== AAAS Aladin WD repeat nucleoporin in Sus scrofa ==

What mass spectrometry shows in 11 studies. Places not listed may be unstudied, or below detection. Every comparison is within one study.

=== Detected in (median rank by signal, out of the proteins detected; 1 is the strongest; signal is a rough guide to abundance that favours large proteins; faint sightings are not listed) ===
• oocytes; rank 440 of 1700 (1 study)
• granulosa cells; rank 1300 of 3700 (2 studies, 1200 to 1400)
• pancreatic ductal organoids; rank 2000 of 8300 (1 study)
• anterior pituitary cells; rank 1900 of 6400 (1 study)
• sperm; rank 860 of 1300 (1 study)
• liver; rank 2200 of 5600 (1 study)
• jejunum; rank 1800 of 3500 (1 study)
• proximal colon; rank 2100 of 3500 (1 study)
• cecum; rank 2400 of 3500 (1 study)
• pancreas; rank 3300 of 6500 (2 studies, 2000 to 4500)
• lung; rank 3700 of 6100 (1 study)